## Proteome of human trophoblast organoids grown from trophoblast stem cells [1-517 of 5697]

Human trophoblast stem cells were grown as three-dimensional organoids embedded in Matrigel droplets, where they form villus-like structures containing progenitor cytotrophoblasts and syncytial cells. Organoids were released from the gel with a cell recovery solution before lysis. They serve as the controls of a study on BAP1, a histone H2A deubiquitinase raised in early-onset preeclampsia placentas.

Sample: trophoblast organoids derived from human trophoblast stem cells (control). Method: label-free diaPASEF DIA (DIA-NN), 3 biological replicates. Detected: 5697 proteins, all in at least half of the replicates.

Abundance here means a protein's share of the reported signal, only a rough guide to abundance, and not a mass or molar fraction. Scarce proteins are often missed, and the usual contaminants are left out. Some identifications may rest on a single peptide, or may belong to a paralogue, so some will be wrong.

H4C1 [P62805] [1.6%]
H2AC4/H2AZ1/H2AC11/… [P04908] [1.5%]
KRT18/KRT19 [P05783] [1.2%]
POTEF/ACTB/ACTA2/… [A5A3E0] [0.99%]
ACTB/ACTA2/ACTG1/… [P60709] [0.98%]
KRT8 [P05787] [0.89%]
H3C1/H3-3A/H3-4/… [P68431] [0.77%]
PKM [P14618] [0.73%]
ANXA2P2/ANXA2 [A6NMY6] [0.65%]
EEF1A1/EEF1A2/EEF1A1P5 [P68104] [0.62%]
GAPDH [P04406] [0.59%]
ANXA2 [P07355] [0.59%]
ENO1 [P06733] [0.58%]
PPIA/PPIAL4E/PPIAL4H/… [P62937] [0.52%]
ANXA1 [P04083] [0.51%]
AHNAK [Q09666] [0.5%]
HSPA1A/HSPA1B/HSPA8/… [P0DMV8] [0.5%]
KRT19 [P08727] [0.49%]
S100A6 [P06703] [0.49%]
YWHAQ/YWHAB/SFN/… [P27348] [0.44%]
HSP90AB1/HSP90AB3P [P08238] [0.41%]
PRDX1 [Q06830] [0.41%]
YWHAZ [P63104] [0.39%]
S100A11 [P31949] [0.38%]
PFN1 [P07737] [0.38%]
H1-4/H1-3/H1-2 [P10412] [0.36%]
TUBA3C/TUBA3D/TUBA1B/… [P0DPH7] [0.36%]
H2BC12/H2BC12L/H2BC5/… [O60814] [0.35%]
EZR [P15311] [0.35%]
H1-5 [P16401] [0.32%]
RAN [P62826] [0.32%]
ANXA5 [P08758] [0.31%]
UBB/UBC/RPS27A/… [P0CG47] [0.31%]
LDHA [P00338] [0.3%]
TUBB8B/TUBB4A/TUBB/… [A6NNZ2] [0.3%]
CGA [P01215] [0.3%]
HSP90AA1/HSP90AB1/HSP90AB3P/… [P07900] [0.29%]
LDHB [P07195] [0.28%]
ALDOA [P04075] [0.28%]
HSPA5 [P11021] [0.28%]
PDIA3 [P30101] [0.27%]
HSPA8/HSPA2 [P11142] [0.27%]
TPI1 [P60174] [0.27%]
TKT [P29401] [0.26%]
RPS8 [P62241] [0.26%]
TUBB/TUBB4B/TUBB2A/… [P07437] [0.25%]
EEF2/EFTUD2 [P13639] [0.25%]
RPS18 [P62269] [0.24%]
ATP5F1A [P25705] [0.23%]
RPL23A [P62750] [0.23%]
RAB13/RAB15/RAB8A/… [P51153] [0.22%]
FLNB [O75369] [0.22%]
KRT7 [P08729] [0.22%]
RPS9 [P46781] [0.22%]
MYL12B/MYL12A/MYL9 [O14950] [0.21%]
ACTN4/ACTN1/ACTN2/… [O43707] [0.21%]
HSPE1 [P61604] [0.21%]
CALR [P27797] [0.21%]
RHOC/RHOA [P08134] [0.2%]
RAB11A/RAB11B [P62491] [0.2%]
SLC2A3/SLC2A14 [P11169] [0.19%]
AKR1B15/AKR1B1 [C9JRZ8] [0.19%]
PPIB [P23284] [0.19%]
S100P [P25815] [0.19%]
MYH9 [P35579] [0.19%]
AKR1B1 [P15121] [0.19%]
PCBP1 [Q15365] [0.18%]
PRDX6 [P30041] [0.18%]
SLC2A1 [P11166] [0.18%]
CFL1/CFL2 [P23528] [0.18%]
SRSF3 [P84103] [0.18%]
FLNA [P21333] [0.17%]
SLC25A5/SLC25A6 [P05141] [0.17%]
RPS25 [P62851] [0.17%]
RPS6 [P62753] [0.17%]
HSPD1 [P10809] [0.17%]
BSG [P35613] [0.16%]
EEF1G [P26641] [0.16%]
ATP5F1B [P06576] [0.16%]
PGK1 [P00558] [0.16%]
LAMA1 [P25391] [0.16%]
GSTP1 [P09211] [0.16%]
ARF4/ARF3/ARF1/… [P18085] [0.16%]
RPL27A [P46776] [0.16%]
TALDO1 [P37837] [0.16%]
PRDX5 [P30044] [0.16%]
RPS2 [P15880] [0.15%]
MIF [P14174] [0.15%]
P4HB [P07237] [0.15%]
PRDX2/PRDX1 [P32119] [0.15%]
VCP [P55072] [0.15%]
TUBAL3/TUBA3C/TUBA3D/… [A6NHL2] [0.15%]
RAB15 [P59190] [0.15%]
SLC3A2 [P08195] [0.15%]
HSP90B1/HSP90B2P [P14625] [0.15%]
RPS13 [P62277] [0.15%]
MDH2 [P40926] [0.15%]
RPS15A [P62244] [0.15%]
MYL6B/MYL6 [P14649] [0.15%]
ANXA3 [P12429] [0.14%]
RPS14 [P62263] [0.14%]
SFN [P31947] [0.14%]
TUBA1B/TUBA1A/TUBA1C [P68363] [0.14%]
TUBB4A/TUBB4B [P04350] [0.14%]
RPL19 [P84098] [0.14%]
RPS7 [P62081] [0.14%]
RPS3 [P23396] [0.14%]
TPM3/TPM2/TPM1/… [P06753] [0.14%]
LMNA [P02545] [0.14%]
RPS3A [P61247] [0.14%]
RPS4X/RPS4Y1/RPS4Y2 [P62701] [0.14%]
LGALS3 [P17931] [0.13%]
NME1/NME2/NME2P1 [P15531] [0.13%]
PEBP1 [P30086] [0.13%]
RPSA/RPSA2 [P08865] [0.13%]
RPL4 [P36578] [0.13%]
PFKP [Q01813] [0.13%]
RACK1 [P63244] [0.13%]
RPL10A [P62906] [0.13%]
HNRNPA2B1 [P22626] [0.13%]
PDLIM1 [O00151] [0.12%]
HNRNPA1/HNRNPA1L2/HNRNPA1L3 [P09651] [0.12%]
HNRNPU [Q00839] [0.12%]
CLIC1 [O00299] [0.12%]
FKBP1A [P62942] [0.12%]
VDAC1 [P21796] [0.12%]
RPL26/RPL26L1 [P61254] [0.12%]
RPL12 [P30050] [0.12%]
EIF5A/EIF5A2 [P63241] [0.12%]
RPL6 [Q02878] [0.12%]
MYL6 [P60660] [0.12%]
NCL [P19338] [0.12%]
EIF4A1/EIF4A2 [P60842] [0.12%]
LCP1/PLS3/PLS1 [P13796] [0.12%]
CTSB [P07858] [0.12%]
ARF3/ARF1 [P61204] [0.12%]
RPL22 [P35268] [0.12%]
ACTN1 [P12814] [0.12%]
RPL7A [P62424] [0.12%]
RPL34 [P49207] [0.12%]
RPL14 [P50914] [0.11%]
H2BC11/H2BC17/H2BC3/… [P06899] [0.11%]
TPM4 [P67936] [0.11%]
EEF1D [P29692] [0.11%]
CAP1 [Q01518] [0.11%]
SRSF4/SRSF5/SRSF6 [Q08170] [0.11%]
RPL27 [P61353] [0.11%]
RPL15 [P61313] [0.11%]
COL4A1/COL4A5 [P02462] [0.11%]
RAP1B/RAP1A [P61224] [0.11%]
TAGLN2 [P37802] [0.11%]
RPL31 [P62899] [0.11%]
CLU [P10909] [0.11%]
HNRNPA3 [P51991] [0.1%]
YWHAE [P62258] [0.1%]
RAB7A [P51149] [0.1%]
VAT1 [Q99536] [0.1%]
VDAC2 [P45880] [0.1%]
TIMP3 [P35625] [0.1%]
EPPK1/PLEC [P58107] [0.1%]
RPL3 [P39023] [0.1%]
HSPA9 [P38646] [0.1%]
HNRNPC [P07910] [0.1%]
STIP1 [P31948] [0.1%]
RPL18 [Q07020] [0.1%]
RPS27/RPS27L [P42677] [0.099%]
DDOST [P39656] [0.099%]
RPL35A [P18077] [0.099%]
RPL10 [P27635] [0.098%]
CAP2/CAP1 [P40123] [0.098%]
PCBP3/PCBP2 [P57721] [0.098%]
RPS26/RPS26P11 [P62854] [0.098%]
RPL13 [P26373] [0.098%]
TRAP1 [Q12931] [0.097%]
RPL7 [P18124] [0.097%]
RPS21 [P63220] [0.097%]
PHB2 [Q99623] [0.097%]
RAB1A/RAB1B/RAB1C [P62820] [0.097%]
LGALS1 [P09382] [0.096%]
CDC37 [Q16543] [0.096%]
GPI [P06744] [0.096%]
RPN1 [P04843] [0.095%]
RPLP0/RPLP0P6 [P05388] [0.095%]
RPS16 [P62249] [0.095%]
RPL35 [P42766] [0.095%]
SND1 [Q7KZF4] [0.095%]
PSAP [P07602] [0.094%]
NPM1 [P06748] [0.094%]
HNRNPK [P61978] [0.093%]
NME2/NME2P1 [P22392] [0.093%]
TPP1 [O14773] [0.092%]
WDR1 [O75083] [0.092%]
RPS20 [P60866] [0.092%]
H2AZ1/H2AZ2 [P0C0S5] [0.091%]
IQGAP1/IQGAP2/IQGAP3 [P46940] [0.091%]
COX4I1 [P13073] [0.091%]
AHCY [P23526] [0.09%]
RPS11 [P62280] [0.09%]
GDI1/GDI2 [P31150] [0.09%]
CCT8 [P50990] [0.09%]
MVP [Q14764] [0.089%]
RPL13A/RPL13AP3 [P40429] [0.088%]
SLC25A3 [Q00325] [0.088%]
GSN [P06396] [0.087%]
RAC2/RAC3/RAC1 [P15153] [0.087%]
SRSF2/SRSF8 [Q01130] [0.087%]
MT-CO2 [P00403] [0.086%]
PARK7 [Q99497] [0.086%]
RPL11 [P62913] [0.085%]
CLTC [Q00610] [0.085%]
HSPB1 [P04792] [0.085%]
TGM2 [P21980] [0.085%]
CCT4 [P50991] [0.084%]
PHB1 [P35232] [0.084%]
BCAP31 [P51572] [0.083%]
RPS12 [P25398] [0.083%]
TUFM [P49411] [0.083%]
CGB3/CGB7/CGB1/… [P0DN86] [0.083%]
GOT2 [P00505] [0.082%]
COTL1 [Q14019] [0.082%]
UBE2N/UBE2NL [P61088] [0.082%]
GNAT3/GNAI2/GNAI3/… [A8MTJ3] [0.081%]
APMAP [Q9HDC9] [0.081%]
RPL8 [P62917] [0.08%]
SFPQ/NONO [P23246] [0.08%]
RAD23B [P54727] [0.079%]
IDH1/IDH2 [O75874] [0.078%]
RAB5A/RAB5C/RAB5B [P20339] [0.078%]
RAB25/RAB11A/RAB11B [P57735] [0.077%]
RPN2 [P04844] [0.077%]
CS [O75390] [0.077%]
ADK [P55263] [0.077%]
CLIC4 [Q9Y696] [0.077%]
SEC61B [P60468] [0.076%]
HNRNPR/SYNCRIP [O43390] [0.076%]
CCT6A/CCT6B [P40227] [0.076%]
UGP2 [Q16851] [0.076%]
EEF1B2 [P24534] [0.076%]
ACTBL2 [Q562R1] [0.076%]
HNRNPH1 [P31943] [0.075%]
ILF3 [Q12906] [0.075%]
MDH1 [P40925] [0.075%]
HNRNPM [P52272] [0.074%]
SURF4 [O15260] [0.073%]
CCT3 [P49368] [0.073%]
PA2G4 [Q9UQ80] [0.073%]
RPS5 [P46782] [0.073%]
GANAB [Q14697] [0.072%]
RPS19 [P39019] [0.071%]
DSTN [P60981] [0.071%]
RPS10/RPS10P5 [P46783] [0.071%]
RCN1 [Q15293] [0.071%]
DDX5/DDX17 [P17844] [0.07%]
H1-0 [P07305] [0.07%]
XRCC6 [P12956] [0.07%]
SSR1 [P43307] [0.07%]
RPL36 [Q9Y3U8] [0.07%]
SRSF1 [Q07955] [0.069%]
YWHAB/YWHAG [P31946] [0.069%]
HNRNPD [Q14103] [0.069%]
ARHGDIA [P52565] [0.069%]
PSMA7 [O14818] [0.069%]
ATIC [P31939] [0.068%]
TUBB2A [Q13885] [0.068%]
CDC42 [P60953] [0.068%]
RPL30 [P62888] [0.067%]
FASN [P49327] [0.067%]
ERP29 [P30040] [0.067%]
FAU [P62861] [0.067%]
RPS28 [P62857] [0.067%]
SETSIP/SET [P0DME0] [0.067%]
SNRPD2 [P62316] [0.066%]
RPL29 [P47914] [0.066%]
JUP [P14923] [0.066%]
RBBP4/RBBP7 [Q09028] [0.066%]
COX7A2 [P14406] [0.066%]
DAD1 [P61803] [0.066%]
TCP1 [P17987] [0.066%]
RPL24 [P83731] [0.066%]
CANX [P27824] [0.066%]
COX5B [P10606] [0.065%]
IMPDH2 [P12268] [0.065%]
GSTO1 [P78417] [0.065%]
GNB3/GNB1/GNB2/… [P16520] [0.065%]
FOLR1 [P15328] [0.065%]
CALU [O43852] [0.065%]
PDIA6 [Q15084] [0.065%]
CAPZB [P47756] [0.065%]
SUB1 [P53999] [0.064%]
CCT2 [P78371] [0.064%]
UBE2V1/UBE2V2 [Q13404] [0.064%]
PTGES3 [Q15185] [0.064%]
RPL21 [P46778] [0.064%]
MYOF [Q9NZM1] [0.063%]
XRCC5 [P13010] [0.063%]
TXN [P10599] [0.062%]
TMED9 [Q9BVK6] [0.062%]
S100A10 [P60903] [0.062%]
HMGB1/HMGB1P1 [P09429] [0.062%]
STS [P08842] [0.062%]
RTN4 [Q9NQC3] [0.062%]
CCT7 [Q99832] [0.062%]
LRRC59 [Q96AG4] [0.062%]
TMED10 [P49755] [0.062%]
ITGB1 [P05556] [0.061%]
PPP2R1A [P30153] [0.061%]
TPM1 [P09493] [0.061%]
CTNNA1 [P35221] [0.06%]
PGAM2/PGAM1 [P15259] [0.06%]
SAR1A/SAR1B [Q9NR31] [0.06%]
CLTCL1/CLTC [P53675] [0.06%]
RPL17 [P18621] [0.06%]
FLNC [Q14315] [0.06%]
SH3BGRL3 [Q9H299] [0.06%]
ISYNA1 [Q9NPH2] [0.059%]
NONO [Q15233] [0.059%]
PRDX3 [P30048] [0.059%]
UBE2D3/UBE2D2 [P61077] [0.059%]
EIF4A3/EIF4A1/EIF4A2 [P38919] [0.059%]
PGRMC2 [O15173] [0.059%]
UBA1 [P22314] [0.059%]
SNRPD3 [P62318] [0.058%]
ATP5PO [P48047] [0.058%]
FUS/TAF15 [P35637] [0.058%]
VCL [P18206] [0.058%]
ABCB9 [Q9NP78] [0.058%]
PFKM/PFKL/PFKP [P08237] [0.057%]
KPNB1 [Q14974] [0.057%]
YWHAH [Q04917] [0.057%]
ATP5ME [P56385] [0.057%]
F11R [Q9Y624] [0.057%]
RPL18A [Q02543] [0.057%]
PABPC1/PABPC3 [P11940] [0.057%]
PLEC [Q15149] [0.057%]
AKR1A1 [P14550] [0.057%]
SNRPB/SNRPN [P14678] [0.057%]
RPL23 [P62829] [0.056%]
HMGA1 [P17096] [0.056%]
FKBP4 [Q02790] [0.056%]
PPA1 [Q15181] [0.056%]
OTUB1 [Q96FW1] [0.056%]
PRKCSH [P14314] [0.055%]
GLO1 [Q04760] [0.055%]
SLC25A4/SLC25A6 [P12235] [0.055%]
CTTN [Q14247] [0.055%]
RPS29 [P62273] [0.055%]
ST13/ST13P4/ST13P5 [P50502] [0.055%]
PTGES [O14684] [0.055%]
CCT5 [P48643] [0.055%]
CALM1/CALM2/CALM3 [P0DP23] [0.055%]
SEC61A1/SEC61A2 [P61619] [0.055%]
SNX2 [O60749] [0.054%]
PAICS [P22234] [0.054%]
RAC1 [P63000] [0.054%]
DDX39A/DDX39B [O00148] [0.054%]
LAMP1 [P11279] [0.053%]
ANXA6 [P08133] [0.053%]
PSMA4 [P25789] [0.053%]
TAGLN [Q01995] [0.053%]
MYADM [Q96S97] [0.053%]
RAB2A/RAB2B [P61019] [0.053%]
NASP [P49321] [0.052%]
APRT [P07741] [0.052%]
ACTR2 [P61160] [0.052%]
SFXN1 [Q9H9B4] [0.051%]
PSMA1 [P25786] [0.051%]
AP2S1 [P53680] [0.051%]
CSE1L [P55060] [0.051%]
ATP1A1/ATP1A3/ATP1A2/… [P05023] [0.051%]
S100A13 [Q99584] [0.051%]
NPEPPS [P55786] [0.051%]
ATP5PD [O75947] [0.051%]
U2SURP [O15042] [0.05%]
TFRC [P02786] [0.05%]
RHOA [P61586] [0.05%]
CKMT1A [P12532] [0.05%]
RPL9 [P32969] [0.05%]
QPRT [Q15274] [0.05%]
CLDN6 [P56747] [0.049%]
VPS35 [Q96QK1] [0.049%]
PTBP1 [P26599] [0.049%]
INS/INS-IGF2 [P01308] [0.049%]
CSTB [P04080] [0.049%]
NQO1 [P15559] [0.049%]
COX6C [P09669] [0.049%]
LRP2 [P98164] [0.049%]
CLTA [P09496] [0.049%]
LMAN2 [Q12907] [0.049%]
POLD1 [P28340] [0.049%]
FKBP3 [Q00688] [0.049%]
RPLP2 [P05387] [0.049%]
SERPINB9 [P50453] [0.049%]
ARPC3 [O15145] [0.048%]
STT3A/STT3B [P46977] [0.048%]
POTEB3/POTEF/POTEE/… [A0JP26] [0.048%]
BAX [Q07812] [0.048%]
PLD3 [Q8IV08] [0.048%]
PPP1CC/PPP1CA/PPP1CB [P36873] [0.048%]
RAB6A/RAB6B [P20340] [0.048%]
PDIA4 [P13667] [0.047%]
CBR1 [P16152] [0.047%]
PHGDH [O43175] [0.047%]
TPM2/TPM1 [P07951] [0.047%]
RPL5 [P46777] [0.047%]
HSPA2 [P54652] [0.047%]
UBE2I [P63279] [0.047%]
HEXB [P07686] [0.047%]
CD151 [P48509] [0.046%]
LIMA1 [Q9UHB6] [0.046%]
CAPZA2/CAPZA1 [P47755] [0.046%]
PTBP3/PTBP1 [O95758] [0.046%]
ITGA2 [P17301] [0.046%]
SERBP1 [Q8NC51] [0.046%]
AARS1 [P49588] [0.046%]
RPL36A/RPL36AL [P83881] [0.045%]
SUMO3/SUMO2/SUMO4 [P55854] [0.045%]
CAPG [P40121] [0.045%]
PSMA6 [P60900] [0.045%]
DDX3X/DDX3Y/DDX4 [O00571] [0.044%]
S100A4 [P26447] [0.044%]
MSN [P26038] [0.044%]
LIMD2/LIMA1 [Q9BT23] [0.044%]
ATP2B4 [P23634] [0.044%]
RPS17 [P08708] [0.044%]
GDI2 [P50395] [0.044%]
EIF4G1 [Q04637] [0.044%]
CYB5R1 [Q9UHQ9] [0.044%]
PSMB1 [P20618] [0.044%]
ARHGDIB [P52566] [0.043%]
SRSF7 [Q16629] [0.043%]
CTNNA2/CTNNA1 [P26232] [0.043%]
BCAT1 [P54687] [0.043%]
RPL32 [P62910] [0.043%]
ATP5F1C [P36542] [0.043%]
ATP5PB [P24539] [0.043%]
VAPA [Q9P0L0] [0.043%]
EIF2S3/EIF2S3B [P41091] [0.043%]
SERPINH1 [P50454] [0.043%]
PTMS [P20962] [0.043%]
HNRNPL [P14866] [0.043%]
RAD23A/RAD23B [P54725] [0.042%]
ATP6V1E1 [P36543] [0.042%]
TFG [Q92734] [0.042%]
PSMC1 [P62191] [0.042%]
RANBP1 [P43487] [0.042%]
RPS23 [P62266] [0.042%]
YWHAG [P61981] [0.042%]
PSMD1 [Q99460] [0.042%]
DHX9 [Q08211] [0.042%]
ESD [P10768] [0.042%]
ARL6IP5 [O75915] [0.041%]
RARS1 [P54136] [0.041%]
HNRNPF [P52597] [0.041%]
HNRNPCL1/HNRNPC/HNRNPCL2/… [O60812] [0.041%]
HSPG2 [P98160] [0.041%]
H2AC21 [Q8IUE6] [0.041%]
UQCRC1 [P31930] [0.041%]
PLS3 [P13797] [0.041%]
MACROH2A1 [O75367] [0.041%]
NAGK [Q9UJ70] [0.041%]
COPB2 [P35606] [0.041%]
PPA2 [Q9H2U2] [0.041%]
RAC3/RAC1 [P60763] [0.041%]
HSPA4 [P34932] [0.04%]
SMS [P52788] [0.04%]
FDPS [P14324] [0.04%]
FBL [P22087] [0.04%]
CD9 [P21926] [0.04%]
PSMB6 [P28072] [0.04%]
ARID3A [Q99856] [0.04%]
KARS1 [Q15046] [0.04%]
HNRNPDL/HNRNPD [O14979] [0.04%]
KHDRBS1 [Q07666] [0.04%]
MMP14 [P50281] [0.04%]
HSD3B1/HSD3B2 [P14060] [0.04%]
UQCRFS1/UQCRFS1P1 [P47985] [0.04%]
RNH1 [P13489] [0.04%]
PRKDC [P78527] [0.04%]
KHSRP [Q92945] [0.04%]
PCNA [P12004] [0.04%]
FABP5 [Q01469] [0.039%]
AP2M1 [Q96CW1] [0.039%]
ACTA2/ACTG2/ACTC1/… [P62736] [0.039%]
EIF6 [P56537] [0.039%]
LYPLA1 [O75608] [0.039%]
TUBB6 [Q9BUF5] [0.039%]
SLIRP [Q9GZT3] [0.039%]
PPP1CB [P62140] [0.039%]
SNRPG/SNRPGP15 [P62308] [0.039%]
RALA/RALB [P11233] [0.039%]
TPD52L2 [O43399] [0.039%]
PTMA [P06454] [0.039%]
HK1 [P19367] [0.038%]
CNDP2 [Q96KP4] [0.038%]
ACLY [P53396] [0.038%]
LRPPRC [P42704] [0.038%]
CAPNS1 [P04632] [0.038%]
DARS1 [P14868] [0.038%]
SLC25A12/SLC25A13 [O75746] [0.038%]
TUBB3/TUBB6 [Q13509] [0.038%]
COPA [P53621] [0.038%]
CARHSP1 [Q9Y2V2] [0.038%]
ARPC4 [P59998] [0.038%]
NUTF2 [P61970] [0.038%]
GLUD1/GLUD2 [P00367] [0.038%]
G6PD [P11413] [0.038%]
CLIC3 [O95833] [0.038%]
PKP2 [Q99959] [0.038%]
AP2B1/AP1B1 [P63010] [0.037%]
LIN28B [Q6ZN17] [0.037%]
DYNC1H1 [Q14204] [0.037%]
RBBP7 [Q16576] [0.037%]
GART [P22102] [0.037%]
MYH10/MYH11 [P35580] [0.037%]
PCMT1 [P22061] [0.037%]
SPCS2 [Q15005] [0.037%]
MYH7B/MYH3/MYH1/… [A7E2Y1] [0.037%]

Histones, keratins 8, 18 and 19, annexins and glycolytic enzymes dominate, with the glycoprotein hormone alpha chain also well represented as a sign of syncytial differentiation. Organoids are grown in a mouse basement-membrane gel, so some basement-membrane proteins recovered with them may come from the gel rather than the cells. The three replicates are cultures from one cell line, so all derive from a single embryo.